# Drosophila melanogaster Nedd8-conjugating enzyme UbcE2M (UbcE2M) [Q9VSF3]

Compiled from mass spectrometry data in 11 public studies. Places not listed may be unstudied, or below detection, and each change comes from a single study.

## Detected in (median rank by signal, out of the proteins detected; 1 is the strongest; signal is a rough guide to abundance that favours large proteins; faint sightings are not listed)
- preblastoderm embryo extract — #480 of 2500 (1 study)
- larva — #1500 of 5100 (2 studies, 1100 to 1900)
- testis — #1700 of 5700 (1 study)
- S2 cells (Drosophila melanogaster with Cricket paralysis virus) — #900 of 1400 (1 study)
- S2 cells — #910 of 1400 (1 study)
- prepupa — #2200 of 6900 (1 study)
- S2R+ cells — #1700 of 4200 (1 study)
- head — #2400 of 5300 (3 studies, 2300 to 3500)

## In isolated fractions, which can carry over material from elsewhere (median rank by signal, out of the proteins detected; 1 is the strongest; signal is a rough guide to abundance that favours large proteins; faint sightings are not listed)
- S2 cells, lipid droplets — #930 of 4100 (1 study)
- L2-4 cells, membranes — #1000 of 3900 (1 study)